Pseudomonas aeruginosa aotJ – L-arginine-binding protein

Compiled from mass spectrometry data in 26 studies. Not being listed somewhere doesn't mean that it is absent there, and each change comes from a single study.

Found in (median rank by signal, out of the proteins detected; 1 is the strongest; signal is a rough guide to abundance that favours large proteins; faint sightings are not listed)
- pellicle biofilm	no. 36 of 1800 (1 study)
- cultured cells (Pseudomonas aeruginosa with Pseudomonas phage WCHPA-P1)	no. 120 of 3400 (1 study)
- cultured cells	no. 120 of 2300 (17 studies, middle half 78 to 270)
- cultured cells (Pseudomonas aeruginosa with Achromobacter xylosoxidans)	no. 140 of 840 (1 study)
- cultured cells (Pseudomonas aeruginosa with Pseudomonas phage phiKZ)	no. 320 of 3000 (2 studies, 270 to 370)
- intracellular in epithelial cells (Pseudomonas aeruginosa with Homo sapiens)	no. 610 of 4200 (1 study)

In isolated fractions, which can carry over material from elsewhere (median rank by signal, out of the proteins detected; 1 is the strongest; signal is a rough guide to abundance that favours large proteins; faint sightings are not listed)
- cultured cells, culture medium	no. 19 of 440 (3 studies, 16 to 92)
- cultured cells, culture medium (Pseudomonas aeruginosa with Achromobacter xylosoxidans)	no. 37 of 300 (1 study)
- cultured cells, membranes	no. 140 of 3600 (1 study)
- cultured cells, soluble fraction	no. 130 of 2200 (1 study)
- cultured cells, cell surface	no. 220 of 930 (1 study)
- cultured cells, extracellular vesicles	no. 460 of 1800 (1 study)

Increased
- hydrogen peroxide (2 h) vs untreated 2 h control [Pseudomonas aeruginosa clinical isolate LESB58 grown in cation-adjusted Mueller-Hinton broth]: 3.2-fold (n=4)

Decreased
- aztreonam (4 h) vs untreated 4 h control [Pseudomonas aeruginosa clinical isolate LESB58 grown in cation-adjusted Mueller-Hinton broth]: 13-fold (n=4)
- carbenicillin (4 h) vs untreated 4 h control [Pseudomonas aeruginosa clinical isolate LESB58 grown in cation-adjusted Mueller-Hinton broth]: 4.4-fold (n=4)
- piperacillin (4 h) vs untreated 4 h control [Pseudomonas aeruginosa clinical isolate LESB58 grown in cation-adjusted Mueller-Hinton broth]: 9.6-fold (n=4)
- carbenicillin (4 h) vs untreated 4 h control [Pseudomonas aeruginosa clinical isolate LESlike1 grown in cation-adjusted Mueller-Hinton broth]: 1.8-fold (n=4)
- nutrient-replete growth vs 48 h nitrogen starvation [Pseudomonas aeruginosa UCBPP-PA14 cells in MOPS minimal medium]: 1.6-fold (n=4)

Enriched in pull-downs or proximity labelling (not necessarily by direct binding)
- heme probe IW02 vs DMSO [probe-labelled, biotin-enriched proteins from Pseudomonas aeruginosa PAO1 cells]: 4.7-fold (n=4)

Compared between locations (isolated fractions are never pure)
- polyphosphate granule-enriched pellet vs whole cell lysate [Pseudomonas aeruginosa UCBPP-PA14 cells grown in minimal medium]: quantified only in Whole lysate (n=2)